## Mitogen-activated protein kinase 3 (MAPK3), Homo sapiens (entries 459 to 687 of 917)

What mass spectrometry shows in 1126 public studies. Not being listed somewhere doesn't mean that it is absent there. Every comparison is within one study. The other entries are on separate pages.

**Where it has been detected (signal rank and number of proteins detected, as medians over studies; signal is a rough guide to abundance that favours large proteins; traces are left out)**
  A375 cells	#2400 of 6100 (11 studies, middle half 2000 to 2500)
  right atrial appendage	#1900 of 3900 (1 study)
  left ventricle	#2100 of 4700 (4 studies, 1900 to 2200)
  MM.1S cells	#2300 of 5900 (7 studies, 1500 to 3600)
  N/TERT keratinocytes	#2100 of 4700 (1 study)
  luminal progenitor cells	#2300 of 5800 (1 study)
  THP-1 macrophages	#2300 of 5600 (4 studies, 1800 to 2700)
  skeletal muscle	#1700 of 3000 (7 studies, 560 to 2400)
  iPSC-derived cardiomyocytes	#2400 of 6200 (5 studies, 2000 to 3400)
  pelvis	#2300 of 5400 (1 study)
  A673 cells	#2400 of 5900 (2 studies, 2100 to 2700)
  SK-BR-3 cells	#2300 of 5600 (3 studies, 2000 to 2800)
  293T cells (Homo sapiens with Severe acute respiratory syndrome coronavirus 2)	#2700 of 7600 (1 study)
  OE33 cells	#2100 of 4600 (2 studies, 1200 to 3000)
  BT-20 cells	#2400 of 6000 (2 studies, 1500 to 3300)
  LS174T cells	#2100 of 4700 (2 studies, 2000 to 2200)
  UPMD2 cells	#1800 of 3200 (1 study)
  iPSC-derived endothelial cells	#2600 of 6700 (1 study)
  293T cells	#2300 of 5400 (2 studies, 1800 to 2800)
  MOLT-4 cells	#2300 of 5600 (2 studies, 1900 to 2800)
  astrocytes (Homo sapiens with Severe acute respiratory syndrome coronavirus 2)	#2300 of 5600 (1 study)
  left atrial appendage	#1500 of 2200 (1 study)
  HFF-1 cells (Homo sapiens with Human betaherpesvirus 5)	#2200 of 5100 (1 study)
  kidney organoids	#1900 of 3800 (2 studies, 1400 to 2500)
  K029A cells	#2500 of 6600 (1 study)
  1321N1 cells	#3300 of 11000 (1 study)
  tumor pericytes	#2400 of 5600 (1 study)
  Tig120 fibroblasts	#1900 of 3500 (1 study)
  A2780 cells	#2700 of 7300 (3 studies, 1500 to 2800)
  peripheral blood mononuclear cells	#2400 of 5900 (5 studies, 1200 to 2700)
  motor cortex	#1800 of 3000 (1 study)
  intermediate monocytes	#2000 of 4100 (1 study)
  myocardium	#1700 of 2800 (1 study)
  MCF7 and T47D cells	#2800 of 7400 (1 study)
  brainstem organoids	#1800 of 3000 (1 study)
  regulatory T cells	#1800 of 3100 (1 study)
  A375R cells	#2400 of 5600 (1 study)
  NB1 cells	#3000 of 8300 (2 studies, 1600 to 4300)
  hepatocyte-like cells	#1900 of 3300 (1 study)
  22Rv1 cells	#2300 of 5100 (8 studies, middle half 1900 to 2700)
  K562 cells	#2600 of 6500 (18 studies, middle half 1700 to 3000)
  conventional CD4+ T cells	#1800 of 3000 (1 study)
  RCC4 cells	#2600 of 6300 (1 study)
  cultured cancer cells	#3000 of 8300 (1 study)
  thrombus	#1600 of 2300 (1 study)
  pancreatic cancer cell lines	#2000 of 3500 (1 study)
  cytotrophoblast progenitor cells	#1800 of 2900 (1 study)
  MIA PaCa-2 cells	#2400 of 5200 (7 studies, 890 to 3200)
  germinal vesicle oocytes	#2600 of 6000 (1 study)
  H4 cells	#2400 of 5100 (1 study)
  bone marrow plasma cells	#2300 of 4900 (2 studies, 2000 to 2700)
  Huh7 cells	#2900 of 7600 (7 studies, 2600 to 5200)
  embryoid bodies	#2800 of 7200 (1 study)
  Huh1 cells	#2600 of 5900 (2 studies, 1400 to 3700)
  MOLM-13 cells	#2900 of 7600 (2 studies, 2400 to 3500)
  HGEK-16 gingival keratinocytes (Homo sapiens with Aggregatibacter actinomycetemcomitans)	#1900 of 3300 (1 study)
  MDA-MB-231 cells	#2600 of 5800 (20 studies, middle half 2200 to 2900)
  HEK293T cells (Homo sapiens with Severe acute respiratory syndrome coronavirus 2)	#2400 of 5200 (1 study)
  craniopharyngioma	#2000 of 3600 (1 study)
  MV4-11 cells	#2800 of 6700 (5 studies, 1800 to 3400)
  H9 embryonic stem cells	#2300 of 4600 (1 study)
  intrahepatic cholangiocarcinoma cell lines	#1700 of 2700 (1 study)
  Panc-1 cells	#2900 of 7200 (4 studies, 2500 to 3300)
  blood platelets	#2100 of 3700 (2 studies, 1800 to 2300)
  JeKo-1 cells	#2500 of 5500 (1 study)
  EGI-1 cells	#2600 of 5800 (1 study)
  HFF-1 cells (Homo sapiens with Monkeypox virus)	#1900 of 3000 (1 study)
  kidney cortex	#2700 of 6200 (1 study)
  diffuse intrinsic pontine glioma cells	#2000 of 3300 (1 study)
  low-density neutrophils	#1900 of 3200 (1 study)
  astrocytes (Homo sapiens with Human immunodeficiency virus 1 with Severe acute respiratory syndrome coronavirus 2)	#2600 of 5600 (1 study)
  U251 cells	#2800 of 6600 (2 studies, 2100 to 3500)
  muscle-tendon tissue	#1900 of 3000 (1 study)
  MEG-01 cells	#2900 of 7300 (2 studies, 2200 to 3700)
  hESC-derived organoids	#2900 of 7200 (1 study)
  A549 cells (Homo sapiens with Simian adenovirus Y25 with Severe acute respiratory syndrome coronavirus 2)	#2800 of 6400 (1 study)
  CD34+ hematopoietic stem/progenitor cells	#2900 of 7000 (1 study)
  induced hepatocytes	#2600 of 5900 (1 study)
  liver spheroids	#2700 of 5900 (1 study)
  Burkitt lymphoma tumor	#2400 of 4900 (1 study)
  gastric cancer cell lines	#3000 of 7500 (1 study)
  KGN cells	#2200 of 4100 (3 studies, 1700 to 2300)
  H226 cells	#2000 of 3100 (1 study)
  stem cell-derived cerebral organoids	#2600 of 5600 (1 study)
  THP-1 cells	#2700 of 6100 (8 studies, middle half 2100 to 3600)
  glioma stem cells	#3200 of 8500 (2 studies, 2800 to 3700)
  BE(2)-C cells	#3000 of 7400 (1 study)
  glioblastoma primary cells	#2000 of 3200 (1 study)
  HGEK-16 gingival keratinocytes (Homo sapiens with Aggregatibacter aphrophilus)	#2000 of 3300 (1 study)
  embryonic stem cells	#3200 of 8100 (4 studies, 1900 to 3600)
  iPSC-derived cardiomyocyte differentiation culture	#2300 of 4400 (1 study)
  T-ALL cells	#3000 of 7500 (1 study)
  Huh7 cells (Homo sapiens with SARS coronavirus)	#2800 of 6500 (1 study)
  macrophages	#2200 of 3900 (1 study)
  A549-hACE2 cells	#2900 of 6700 (1 study)
  Caco-2 cells (Homo sapiens with Severe acute respiratory syndrome coronavirus 2)	#2500 of 5100 (4 studies, 1800 to 3100)
  OVCAR-8 cells	#2800 of 6000 (1 study)
  2-cell embryo	#2800 of 6100 (1 study)
  HPNE cells	#2600 of 4900 (1 study)
  olfactory neuroepithelial cells	#2000 of 2900 (1 study)
  HCT116 cells	#2800 of 6000 (22 studies, middle half 2100 to 3300)
  OV231 cells	#3100 of 7200 (1 study)
  BLM cells	#3200 of 7700 (1 study)
  HGEK-16 gingival keratinocytes (Homo sapiens with Aggregatibacter aphrophilus with Aggregatibacter actinomycetemcomitans)	#2100 of 3300 (1 study)
  SiHa cells (Homo sapiens with Human papillomavirus type 16)	#2300 of 3900 (1 study)
  RPTEC/TERT1 cells	#2300 of 4000 (1 study)
  RPE1 cells	#2500 of 4600 (3 studies, 1200 to 2800)
  A549-hACE2 cells (Homo sapiens with Severe acute respiratory syndrome coronavirus 2)	#3000 of 6700 (1 study)
  A549 cells (Homo sapiens with Influenza A virus)	#3100 of 7100 (4 studies, 2500 to 4000)
  WM239A cells	#3100 of 7200 (1 study)
  HAP1 cells	#3100 of 7100 (10 studies, middle half 2500 to 3300)
  fibroblasts (Homo sapiens with Human betaherpesvirus 5)	#3100 of 6900 (1 study)
  Huh7 cells (Homo sapiens with MERS coronavirus)	#3100 of 6900 (1 study)
  frontal lobe	#2000 of 3000 (1 study)
  SW480 cells	#3100 of 6900 (7 studies, 1600 to 3800)
  CD4+ T cells	#2700 of 5200 (4 studies, 1200 to 4600)
  BxPC-3 cells	#2200 of 3400 (2 studies)
  NCI-H1650 cells	#2200 of 3300 (1 study)
  teratoma	#2200 of 3400 (1 study)
  induced regulatory T cells	#2200 of 3500 (1 study)
  HGEK-16 gingival keratinocytes	#2100 of 3100 (1 study)
  QH cells	#2300 of 3500 (1 study)
  Flp-In T-REx 293 cells	#3500 of 8300 (1 study)
  SK-N-SH cells (Homo sapiens with Severe acute respiratory syndrome coronavirus 2)	#2600 of 4600 (1 study)
  thymus	#2100 of 3100 (1 study)
  liver	#2700 of 4900 (14 studies, middle half 2400 to 2700)
  bladder cancer cell lines	#2700 of 4900 (1 study)
  HLE-B3 cells	#2600 of 4600 (1 study)
  DKFZ-BT66 cells	#2900 of 5700 (1 study)
  MEL202 R625G-DEG cells	#3500 of 7900 (1 study)
  keratinocytes	#2500 of 4000 (5 studies, 1200 to 2600)
  SW620 cells	#3200 of 6800 (3 studies, 2400 to 3600)
  SW48 cells	#2300 of 3400 (1 study)
  LM3 cells	#2900 of 5300 (1 study)
  CD34+ bone marrow cells	#2500 of 4100 (1 study)
  SCC61 cells	#2300 of 3300 (1 study)
  C3A cells	#2300 of 3400 (1 study)
  JHOC-5 cells	#3300 of 6900 (2 studies, 1600 to 4900)
  A549 cells (Homo sapiens with Influenza B virus)	#2900 of 5300 (1 study)
  MKL-1 cells (Homo sapiens with Merkel cell polyomavirus)	#2500 of 3900 (1 study)
  pancreatic cancer cells	#3400 of 7000 (2 studies, 3200 to 3600)
  ERα-CALUX cells	#2800 of 4700 (1 study)
  HCCLM3 cells	#3100 of 5800 (1 study)
  KBM-7 cells	#3600 of 7500 (1 study)
  Kasumi-1 cells	#2700 of 4200 (1 study)
  PL-21 cells	#3100 of 5700 (1 study)
  SET-2 cells	#3200 of 5900 (1 study)
  monocyte-derived mature dendritic cells	#2600 of 3900 (1 study)
  neuroblastoma cells	#2600 of 3800 (1 study)
  peripheral blood leukemia cells	#3100 of 5600 (3 studies, 2900 to 3300)
  blastocyst	#3200 of 5800 (1 study)
  OCI-AML3 cells	#3000 of 5200 (2 studies, 2600 to 3400)
  LNCaP AI cells	#3400 of 6700 (1 study)
  mammary xenograft tumor (Homo sapiens with Mus musculus)	#3800 of 8100 (1 study)
  NALM-6 cells	#3800 of 8100 (1 study)
  AML blasts	#3200 of 5800 (2 studies, 2600 to 3800)
  skin-derived mast cells	#2700 of 4100 (1 study)
  monocyte-derived mature dendritic cells (Homo sapiens with Human alphaherpesvirus 2)	#2600 of 3800 (1 study)
  colon cancer cells	#3300 of 6100 (1 study)
  WaGa cells (Homo sapiens with Merkel cell polyomavirus)	#2800 of 4200 (1 study)
  KYSE-270 cells	#4000 of 8300 (1 study)
  D283 Med cells	#4300 of 9600 (1 study)
  iPSC-derived cardioids	#3000 of 4600 (1 study)
  cancer cell lines	#3700 of 6900 (2 studies, 3000 to 4300)
  TEX cells	#3600 of 6800 (1 study)
  Huh7 cells (Homo sapiens with Severe acute respiratory syndrome coronavirus 2)	#3800 of 7600 (1 study)
  SK-N-BE(2) cells (Homo sapiens with Human alphaherpesvirus 3)	#3300 of 5600 (1 study)
  KG-1a cells	#3400 of 6000 (1 study)
  A549-ACE2 cells (Homo sapiens with Severe acute respiratory syndrome coronavirus 2)	#3300 of 5700 (3 studies, 2700 to 3600)
  Mono-Mac-6 cells	#3400 of 6000 (1 study)
  PEO1 cells	#3500 of 6300 (1 study)
  SKM-1 cells	#3400 of 6000 (1 study)
  SUM159PT cells	#3300 of 5500 (3 studies, 3200 to 3900)
  SD-1 cells	#3400 of 5700 (1 study)
  A549-ACE2 cells	#3400 of 5700 (3 studies, 2600 to 3800)
  KMS-34 cells	#3100 of 4700 (1 study)
  T2 cells	#3100 of 4700 (1 study)
  JJN-3 cells	#4200 of 8400 (1 study)
  NB4 cells	#3200 of 4900 (2 studies, 2400 to 4000)
  AC16 cells (Homo sapiens with Severe acute respiratory syndrome coronavirus 2)	#3000 of 4400 (1 study)
  Ishikawa cells	#3800 of 6800 (1 study)
  SK-N-BE(2)-C cells	#3200 of 4700 (1 study)
  LM2 cells	#4000 of 7400 (1 study)
  HEL92.1.7 cells	#3500 of 5800 (1 study)
  metastatic pancreatic ductal adenocarcinoma tumor	#3900 of 7000 (1 study)
  A549-ACE2 cells (Homo sapiens with Severe acute respiratory syndrome-related coronavirus)	#3500 of 5700 (1 study)
  A1847 cells	#3100 of 4400 (1 study)
  HEL cells	#3400 of 5500 (1 study)
  U1 cells (Homo sapiens with Human immunodeficiency virus 1)	#3700 of 6400 (1 study)
  MM6 cells	#3600 of 5900 (1 study)
  OCI-AML2 cells	#3600 of 6100 (1 study)
  proximal tubular epithelial cells	#3700 of 6400 (1 study)
  RS4;11 cells	#3600 of 5800 (1 study)
  U937 cells	#3800 of 6400 (1 study)
  KG-1 cells	#3700 of 6000 (1 study)
  ME-1 cells	#3600 of 5800 (1 study)
  SU.86.86 cells	#4200 of 7900 (1 study)
  SCaBER cells	#3500 of 5400 (1 study)
  UM-UC-3 cells	#3500 of 5200 (1 study)
  DKFZ-BT40 cells	#3700 of 5600 (1 study)
  ML-2 cells	#3700 of 5800 (1 study)
  COR-L24 cells	#4600 of 8500 (1 study)
  VCaP cells	#4300 of 7100 (1 study)
  UT-7 cells	#4000 of 5900 (1 study)
  TIG-3 cells	#4300 of 6700 (1 study)
  SEM cells	#4800 of 8100 (1 study)
  PLB-985 cells	#4100 of 5900 (1 study)
  1BR3-hTERT cells	#4600 of 7400 (1 study)
  iPSC-derived midbrain progenitor cells	#4500 of 6700 (1 study)
  cultured breast cell line	#4800 of 6900 (1 study)
  NCI-H929 cells	#5400 of 8500 (1 study)
  NCI-H1568 cells	#4900 of 7200 (1 study)
  RC-K8 cells	#5400 of 7800 (1 study)

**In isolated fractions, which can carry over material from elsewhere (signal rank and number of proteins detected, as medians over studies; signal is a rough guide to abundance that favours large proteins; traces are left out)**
  MCF7 cells, cytosol	#120 of 810 (1 study)
  breast adipose tissue, extracellular vesicles	#240 of 2300 (1 study)
  foreskin fibroblasts, cytoplasm	#400 of 5900 (1 study)
  retina, extracellular vesicles	#190 of 1300 (1 study)
  IMR-90 cells, soluble fraction	#610 of 7100 (1 study)
  white matter, extracellular vesicles	#550 of 3500 (1 study)
  HEK293F cells, cytoplasm	#720 of 5700 (1 study)
  MCF7 cells, extracellular vesicles	#490 of 2600 (1 study)
  retina, lysis buffer extract	#650 of 4400 (1 study)
  spinal cord, synaptoneurosomes	#740 of 5500 (1 study)
  brain white matter, myelin	#680 of 4600 (1 study)
  angular gyrus, Sarkosyl-soluble fraction	#650 of 4000 (1 study)
  iPSC-derived motor neurons, synaptosomes	#600 of 3300 (1 study)
  angular gyrus, sarkosyl-insoluble fraction	#970 of 7500 (1 study)
  urine, extracellular vesicles	#450 of 1500 (1 study)
  virions (Human betaherpesvirus 5 with Homo sapiens)	#620 of 2800 (1 study)